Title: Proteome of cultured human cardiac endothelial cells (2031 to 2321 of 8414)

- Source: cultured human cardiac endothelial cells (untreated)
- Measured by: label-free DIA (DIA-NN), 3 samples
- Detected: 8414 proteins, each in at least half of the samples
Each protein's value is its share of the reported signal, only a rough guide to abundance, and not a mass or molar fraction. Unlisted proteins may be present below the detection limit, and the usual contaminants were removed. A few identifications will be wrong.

symbol	share (ppm)
FNTA	56
DAZAP1	56
FBLL1/FBL	56
DIAPH1	56
PRKAR2B	56
RRAGB/RRAGA	56
NDUFB4	56
FAHD2A	55
PSMF1	55
ABI3	55
ENTPD1	55
ADSL	55
RHOT2	55
FILIP1L	55
ARL2	55
SLC25A13	55
ENO2	55
PLD3	55
TECR	55
RBM25	55
ATP6V0A1	55
PPP4C	55
ASL	55
SCAMP3	55
LGMN	55
ARPC1A	55
SRP72	55
MRPS18A	55
EXOSC6	55
PYGL	55
NCOR2	55
RAB27A	55
RP2	55
TNPO2	55
NAA10	55
ZFPL1	55
PMVK	55
ABHD10	54
RBBP9	54
NDRG4	54
JAK1	54
TMED1	54
DNASE2	54
PIK3C3	54
MGAT2	54
C11orf54	54
MIX23	54
GMPR2	54
LSM12	54
NDUFA12	54
LUZP1	54
TMEM263	54
TANC1	54
CUL2	54
DRAP1	54
PPIF	54
MAP1LC3B2/MAP1LC3B	54
ARPIN	54
ASNS	54
TTLL12	54
SMPD1	54
P3H3	54
PES1	54
KDM5C	54
SLIRP	53
TRAPPC1	53
EXOC3	53
COPS5	53
CCDC22	53
C12orf57	53
CKAP5	53
VPS18	53
RANBP6	53
ANGPTL4	53
UQCRB	53
MRPL50	53
CCNK	53
SYNE2	53
DNAJC13	53
FRYL	53
ADD1	53
SIPA1	53
TBC1D15	53
CAB39L/CAB39	53
BIN1	53
XRN2	53
PTPN12	53
SKIC8	53
ABI1	53
OGT	53
MRPL11	53
ATP6AP2	53
CIAPIN1	53
EIF3M	53
RRP9	53
MAN2B2	53
VPS35L	53
RHEB	53
FAM3C	53
TSG101	53
GMPPA	52
HS1BP3	52
POLR2F	52
GALNT1	52
IGBP1	52
CHD4	52
ADPRS	52
MEMO1	52
ARHGAP29	52
FEN1	52
SCFD1	52
DCP1B	52
SEPHS1	52
POLR2D	52
TCF25	52
EMC1	52
TOMM5	52
RBM17	52
CPSF7	52
DPP9	52
SDF4	52
HECTD3	52
NFU1	52
GCA	52
ZFR	51
USP39	51
COPS7A	51
SLC25A20	51
BICD2	51
RAB33B	51
LSS	51
RRAS2	51
RAB21	51
TMEM256	51
GPD2	51
SULT1B1	51
ZC3HAV1	51
NUP85	51
PPWD1	51
MYCBP	51
GIT1	51
PPIE	51
FKBP8	51
EIF1AX	51
WASHC3	51
IL6ST	51
ISOC2	51
EIF1B/EIF1	51
MRPL19	50
THSD4	50
CNRIP1	50
AK4	50
PBXIP1	50
PACC1	50
AP1S1	50
PAK4	50
BRIX1	50
TMX4	50
PPP6R3	50
MRPS11	50
WDR18	50
PGM1	50
PARP4	50
DPP4	50
BRK1	50
ADAM15	50
PLA2G15	50
KANK3	50
TIA1	50
HCFC2	50
SKIC2	50
TAGLN	50
ABCC1	50
RUFY1	50
RAB8B	50
PTPN14	50
ZDHHC13	50
ARL6IP1	50
HECTD1	50
VAC14	50
CPQ	49
TRIP6	49
SMC1A	49
PAWR	49
EXOC6B	49
DHCR7	49
FAM241A	49
INPP5D	49
IMPA1	49
SCAMP1	49
ADGRF5	49
GTPBP4	49
SPTLC2	49
RNF213	49
MT-ND1	49
SSRP1	49
CDKN2A	49
SNAP91/PICALM	49
SON	49
BDH2	49
EMC7	49
CPNE2	49
MYO5B/MYO5A	49
CNPY4	49
ANP32E	49
BPGM	48
CSNK2A2	48
LRRC8A	48
PLP2	48
CCDC93	48
SNRPB2	48
DFFA	48
HLA-B	48
NRDC	48
NDUFS2	48
METAP1	48
NUMA1	48
PREX1	48
CPD	48
RBBP7	48
LNPEP	48
CFAP20	48
FMNL3	48
GAPVD1	48
GSTM3	48
RETREG3	48
MMS19	48
TXNDC9	48
PAXBP1	48
CRYGC	48
PKLR	48
GNA13	48
ZNF326	48
COX6A1	48
AAK1	48
DAP3	48
TMED4	47
RANBP3	47
FKBP5	47
ATM	47
ARMT1	47
CHMP1B	47
TOMM34	47
RDH11	47
LIMCH1	47
HIBADH	47
TNPO3	47
RABGGTB	47
CDC42EP2	47
CLPTM1	47
RAB3GAP2	47
GLRX5	47
MTX1	47
DCTPP1	47
HDGFL2	47
NUP43	47
ATG7	47
GET4	47
PDXDC1	47
CCS	47
CASP6	47
ENOPH1	47
ALDH1A2	47
IDO1	47
LRRC57	47
EIF2B5	47
WNK1	47
PRPF31	47
USP47	47
DNAJB1	47
SYMPK	47
CXCL11	46
FAM98B	46
LDAH	46
TBC1D13	46
DR1	46
CCDC124	46
RFK	46
HMGCL	46
RALGAPB	46
CCNY	46
OXCT1	46
MMP2	46
UBE2R2	46
P3H4	46
TBCD	46
NAPG	46
GCAT	46
LSM14A	46
PKIG	46
TOM1L2	46